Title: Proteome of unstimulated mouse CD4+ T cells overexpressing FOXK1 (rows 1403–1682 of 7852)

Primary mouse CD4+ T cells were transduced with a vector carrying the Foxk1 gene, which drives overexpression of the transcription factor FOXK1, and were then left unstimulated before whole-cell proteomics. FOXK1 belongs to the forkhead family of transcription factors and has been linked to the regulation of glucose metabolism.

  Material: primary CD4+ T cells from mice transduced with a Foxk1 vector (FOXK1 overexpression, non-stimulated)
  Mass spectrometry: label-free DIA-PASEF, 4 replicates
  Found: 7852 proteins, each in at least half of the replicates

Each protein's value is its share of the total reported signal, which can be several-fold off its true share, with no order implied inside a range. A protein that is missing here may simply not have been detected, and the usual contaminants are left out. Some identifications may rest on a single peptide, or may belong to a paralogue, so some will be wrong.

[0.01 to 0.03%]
gene,protein
4931428L18Rik,RIKEN cDNA 4931428L18 gene
Abcb1b,ATP-dependent translocase ABCB1
Acaa1a,"3-ketoacyl-CoA thiolase A, peroxisomal"
Acadm,"Medium-chain specific acyl-CoA dehydrogenase, mitochondrial"
Acads,"Short-chain specific acyl-CoA dehydrogenase, mitochondrial"
Acadvl,"Very long-chain specific acyl-CoA dehydrogenase, mitochondrial"
Acot9,"Acyl-coenzyme A thioesterase 9, mitochondrial"
Acp6,Lysophosphatidic acid phosphatase type 6
Acyp1,Acylphosphatase-1
Adprs,ADP-ribosylhydrolase ARH3
Agfg1,Arf-GAP domain and FG repeat-containing protein 1
Akap8,A-kinase anchor protein 8
Ap1s1,AP-1 complex subunit sigma-1A
Apeh,Acylamino-acid-releasing enzyme
Apool,MICOS complex subunit Mic27
Arl3,ADP-ribosylation factor-like protein 3
Arsb,Arylsulfatase B
Asf1b,Histone chaperone ASF1B
Asns,Asparagine synthetase [glutamine-hydrolyzing]
Atad1,Outer mitochondrial transmembrane helix translocase
Atad3a,ATPase family AAA domain-containing protein 3A
Atl3,Atlastin-3
Atp5mf,"ATP synthase F(0) complex subunit f, mitochondrial"
Bag6,Large proline-rich protein BAG6
Bdh1,"D-beta-hydroxybutyrate dehydrogenase, mitochondrial"
Bop1,Ribosome biogenesis protein BOP1
Brd4,Bromodomain-containing protein 4
Bri3bp,BRI3-binding protein
Bud31,Protein BUD31 homolog
C3,Complement C3
Calu,Calumenin
Camk2d,Calcium/calmodulin-dependent protein kinase type II subunit delta
Casp8,Caspase-8
Cbl,E3 ubiquitin-protein ligase CBL
Ccna2,Cyclin-A2
Cd27,CD27 antigen
Cdk2,Cyclin-dependent kinase 2
Cdk9,Cyclin-dependent kinase 9
Celf1,CUGBP Elav-like family member 1
Cggbp1,CGG triplet repeat-binding protein 1
Chaf1b,Chromatin assembly factor 1 subunit B
Cherp,Calcium homeostasis endoplasmic reticulum protein
Chmp1b1,Charged multivesicular body protein 1B1
Chmp1b2,Charged multivesicular body protein 1B2
Cisd1,CDGSH iron-sulfur domain-containing protein 1
Ckap5,Cytoskeleton-associated protein 5
Clec2d,C-type lectin domain family 2 member D
Cops2,COP9 signalosome complex subunit 2
Cops3,COP9 signalosome complex subunit 3
Cops5,COP9 signalosome complex subunit 5
Cops6,COP9 signalosome complex subunit 6
Cops8,COP9 signalosome complex subunit 8
Cpne1,Copine-1
Cpox,"Oxygen-dependent coproporphyrinogen-III oxidase, mitochondrial"
Crlf3,Cytokine receptor-like factor 3
Ctnnbl1,Beta-catenin-like protein 1
Ctps2,CTP synthase 2
Cul3,Cullin-3
Dck,Deoxycytidine kinase
Dctn2,Dynactin subunit 2
Ddx18,ATP-dependent RNA helicase DDX18
Ddx23,RNA helicase
Ddx27,Probable ATP-dependent RNA helicase DDX27
Ddx42,ATP-dependent RNA helicase DDX42
Ddx56,Probable ATP-dependent RNA helicase DDX56
Decr1,"2,4-dienoyl-CoA reductase [(3E)-enoyl-CoA-producing], mitochondrial"
Def6,Differentially expressed in FDCP 6
Diaph1,Diaphanous related formin 1
Dnm3,Dynamin-3
Dock8,Dedicator of cytokinesis protein 8
Dok2,Docking protein 2
Drap1,Dr1-associated corepressor
Drg2,Developmentally-regulated GTP-binding protein 2
Dtymk,Thymidylate kinase
Dync1li1,Cytoplasmic dynein 1 light intermediate chain 1
Edc4,Enhancer of mRNA-decapping protein 4
Eif2b1,Translation initiation factor eIF2B subunit alpha
Eif2b4,"Eukaryotic translation initiation factor 2B, subunit 4 delta"
Eif5b,Eukaryotic translation initiation factor 5B
Elac2,Zinc phosphodiesterase ELAC protein 2
Emc2,ER membrane protein complex subunit 2
Eps15l1,Epidermal growth factor receptor substrate 15-like 1
Erg28,Ergosterol biosynthetic protein 28 homolog
Ets1,Protein C-ets-1
Exosc6,Exosome complex component MTR3
Exosc9,Exosome complex component RRP45
Faf2,FAS-associated factor 2
Fam32a,Protein FAM32A
Far1,Fatty acyl-CoA reductase 1
Fhl3,Four and a half LIM domains protein 3
Fip1l1,Pre-mRNA 3'-end-processing factor FIP1
Fis1,Mitochondrial fission 1 protein
Flii,Protein flightless-1 homolog
Fxr1,RNA-binding protein FXR1
G3bp2,Ras GTPase-activating protein-binding protein 2
Galk2,N-acetylgalactosamine kinase
Galm,Galactose mutarotase
Gcn1,Stalled ribosome sensor GCN1
Gfpt1,Glutamine--fructose-6-phosphate aminotransferase [isomerizing] 1
Glrx,Glutaredoxin-1
Gmfb,Glia maturation factor beta
Gnl3,Guanine nucleotide-binding protein-like 3
Gorasp2,Golgi reassembly-stacking protein 2
Gpd1l,Glycerol-3-phosphate dehydrogenase 1-like protein
Gps1,G protein pathway suppressor 1
Gsto1,Glutathione S-transferase omega-1
Gstt2,Glutathione S-transferase theta-2
Gtf2f1,General transcription factor IIF subunit 1
Gtf2f2,General transcription factor IIF subunit 2
Gtpbp1,GTP-binding protein 1
H2bc26,Histone H2B type 3-B
H2bc3,Histone H2B type 1-B
Hdac2,Histone deacetylase 2
Hdgfl2,Hepatoma-derived growth factor-related protein 2
Heatr1,HEAT repeat-containing protein 1
Hexb,Beta-hexosaminidase subunit beta
Hibadh,"3-hydroxyisobutyrate dehydrogenase, mitochondrial"
Hsd17b4,Peroxisomal multifunctional enzyme type 2
Htatsf1,17S U2 SnRNP complex component HTATSF1
Ide,Insulin degrading enzyme
Igfbp2,Insulin-like growth factor-binding protein 2
Ik,Protein Red
Il2ra,Interleukin-2 receptor subunit alpha
Ilk,Scaffold protein ILK
Incenp,Inner centromere protein
Inpp5d,"Phosphatidylinositol 3,4,5-trisphosphate 5-phosphatase 1"
Ints10,Integrator complex subunit 10
Ipo13,Importin-13
Isyna1,Inositol-3-phosphate synthase 1
Itgb6,Integrin beta-6
Jpt1,Jupiter microtubule associated homolog 1
Kif4,Chromosome-associated kinesin KIF4
Kifc1,Kinesin-like protein KIFC1
Larp7,La-related protein 7
Lat,Linker for activation of T-cells family member 1
Lmnb2,Lamin-B2
Lrrfip1,Leucine-rich repeat flightless-interacting protein 1
Luc7l,Putative RNA-binding protein Luc7-like 1
Luc7l3,Luc7-like protein 3
Lxn,Latexin
Lzic,Protein LZIC
Mat2b,Methionine adenosyltransferase 2 subunit beta
Max,Protein max
Mcmbp,Mini-chromosome maintenance complex-binding protein
Mecp2,Methyl-CpG-binding protein 2
Memo1,Protein MEMO1
Mob1b,MOB kinase activator 1B
Mre11,Double-strand break repair protein MRE11
Mrpl12,Large ribosomal subunit protein bL12m
Mrpl51,Large ribosomal subunit protein mL51
Mt2,Metallothionein-2
Mtap,S-methyl-5'-thioadenosine phosphorylase
Mydgf,Myeloid-derived growth factor
Naa25,"N-alpha-acetyltransferase 25, NatB auxiliary subunit"
Nae1,NEDD8-activating enzyme E1 regulatory subunit
Nat10,RNA cytidine acetyltransferase
Nckap1l,Nck-associated protein 1-like
Ndufa10,"NADH dehydrogenase [ubiquinone] 1 alpha subcomplex subunit 10, mitochondrial"
Ndufa12,NADH dehydrogenase [ubiquinone] 1 alpha subcomplex subunit 12
Ndufb10,NADH dehydrogenase [ubiquinone] 1 beta subcomplex subunit 10
Ndufb3,NADH dehydrogenase [ubiquinone] 1 beta subcomplex subunit 3
Ndufs3,"NADH dehydrogenase [ubiquinone] iron-sulfur protein 3, mitochondrial"
Niban1,Protein Niban 1
Nip7,60S ribosome subunit biogenesis protein NIP7 homolog
Nipsnap1,Protein NipSnap homolog 1
Nipsnap2,Protein NipSnap homolog 2
Nmral1,NmrA-like family domain-containing protein 1
Nol11,Nucleolar protein 11
Nol7,U3 small nucleolar RNA-associated protein NOL7
Nub1,NEDD8 ultimate buster 1
Nup153,Nuclear pore complex protein Nup153
Nup155,Nuclear pore complex protein Nup155
Nup43,Nucleoporin Nup43
Nup54,Nuclear pore complex protein Nup54
Oas3,2'-5'-oligoadenylate synthase 3
Pafah1b2,Platelet-activating factor acetylhydrolase IB subunit alpha2
Parvg,Gamma-parvin
Pclaf,PCNA-associated factor
Pes1,Pescadillo homolog
Pfdn4,Prefoldin subunit 4
Pgp,Glycerol-3-phosphate phosphatase
Pgrmc1,Membrane-associated progesterone receptor component 1
Phf6,PHD finger protein 6
Pitrm1,"Presequence protease, mitochondrial"
Plaa,Phospholipase A-2-activating protein
Plec,Plectin
Plekhf2,Pleckstrin homology domain-containing family F member 2
Pmpca,Mitochondrial-processing peptidase subunit alpha
Pnkp,Polynucleotide kinase 3'- phosphatase
Pola2,DNA polymerase alpha subunit B
Polr2a,DNA-directed RNA polymerase II subunit RPB1
Polr2c,DNA-directed RNA polymerase II subunit RPB3
Polr2f,"DNA-directed RNA polymerases I, II, and III subunit RPABC2"
Ppif,"Peptidyl-prolyl cis-trans isomerase F, mitochondrial"
Ppp1r12a,Protein phosphatase 1 regulatory subunit 12A
Ppp2r5d,Serine/threonine-protein phosphatase 2A 56 kDa regulatory subunit
Ppp4c,Serine/threonine-protein phosphatase 4 catalytic subunit
Ppp5c,Serine/threonine-protein phosphatase 5
Prkacb,cAMP-dependent protein kinase catalytic subunit beta
Prkca,Protein kinase C
Prpf3,U4/U6 small nuclear ribonucleoprotein Prp3
Prpf38a,Pre-mRNA-splicing factor 38A
Prpsap2,Phosphoribosyl pyrophosphate synthase-associated protein 2
Prrc2c,Protein PRRC2C
Psmd9,26S proteasome non-ATPase regulatory subunit 9
Psmf1,Proteasome inhibitor PI31 subunit
Psmg1,Proteasome assembly chaperone 1
Ptpn7,Tyrosine-protein phosphatase non-receptor type 7
Pycr3,Pyrroline-5-carboxylate reductase 3
Pyhin1,Pyrin and HIN domain-containing protein 1
Q9CRC3,UPF0235 protein C15orf40 homolog
Q9D937,Uncharacterized protein C11orf98 homolog
Rab18,Ras-related protein Rab-18
Rab5a,Ras-related protein Rab-5A
Rap1gds1,Rap1 GTPase-GDP dissociation stimulator 1
Rasal3,RAS protein activator like-3
Rbm10,RNA-binding protein 10
Rbm12,RNA-binding protein 12
Rbm17,Splicing factor 45
Rbpj,Recombining binding protein suppressor of hairless
Rdh11,Retinol dehydrogenase 11
Rel,Proto-oncogene c-Rel
Rfc5,Replication factor C subunit 5
Rmnd5b,E3 ubiquitin-protein transferase RMND5B
Rnaseh2b,Ribonuclease H2 subunit B
Rnmt,mRNA cap guanine-N(7) methyltransferase
Rpf2,Ribosome production factor 2 homolog
Rps6ka3,Ribosomal protein S6 kinase alpha-3
Rrp1,Ribosomal RNA processing protein 1 homolog A
Rrp12,RRP12-like protein
Rrp9,U3 small nucleolar RNA-interacting protein 2
Rrs1,Ribosome biogenesis regulatory protein homolog
Rsu1,Ras suppressor protein 1
S100a6,Protein S100-A6
Samm50,Sorting and assembly machinery component 50 homolog
Sar1b,Small COPII coat GTPase SAR1B
Sart3,"Spliceosome associated factor 3, U4/U6 recycling protein"
Scaf11,SR-related CTD-associated factor 11
Sdf2l1,Stromal cell-derived factor 2-like protein 1
Sec13,Protein SEC13 homolog
Sec23b,Protein transport protein Sec23B
Seh1l,Nucleoporin SEH1
Sephs1,"Selenide, water dikinase 1"
Serpinb6b,NK13
Shcbp1,SHC SH2 domain-binding protein 1
Skap1,Src kinase-associated phosphoprotein 1
Slc25a1,"Tricarboxylate transport protein, mitochondrial"
Slc2a3,"Solute carrier family 2, facilitated glucose transporter member 3"
Slc35a4,"Solute carrier family 35, member A4"
Slirp,"SRA stem-loop-interacting RNA-binding protein, mitochondrial"
Sltm,SAFB-like transcription modulator
Smarca4,SWI/SNF-related matrix-associated actin-dependent regulator of chromatin subfamily A member 4
Smarce1,SWI/SNF-related matrix-associated actin-dependent regulator of chromatin subfamily E member 1
Smg7,Nonsense-mediated mRNA decay factor SMG7
Snf8,Vacuolar-sorting protein SNF8
Snx5,Sorting nexin-5
Ssr2,Translocon-associated protein subunit beta
Ssu72,RNA polymerase II subunit A C-terminal domain phosphatase SSU72
Stt3b,Dolichyl-diphosphooligosaccharide--protein glycosyltransferase subunit STT3B
Sucla2,"Succinate--CoA ligase [ADP-forming] subunit beta, mitochondrial"
Sumo3,Small ubiquitin-related modifier 3
Tamm41,"Phosphatidate cytidylyltransferase, mitochondrial"
Tbca,Tubulin-specific chaperone A
Tes,Testin
Thop1,Thimet oligopeptidase
Tor1aip1,Torsin-1A-interacting protein 1
Tpd52l2,Tumor protein D54
Tspo,Translocator protein
Tsr1,Pre-rRNA-processing protein TSR1 homolog
Ube3a,Ubiquitin-protein ligase E3A
Ubqln1,Ubiquilin-1
Uso1,General vesicular transport factor p115
Usp39,Ubiquitin carboxyl-terminal hydrolase 39
Usp7,Ubiquitin carboxyl-terminal hydrolase 7
Vbp1,Prefoldin subunit 3
Vps26b,Vacuolar protein sorting-associated protein 26B
Wbp11,WW domain-binding protein 11
Wdr77,Methylosome protein WDR77
Zbtb8os,Protein archease
Zc3h15,Zinc finger CCCH domain-containing protein 15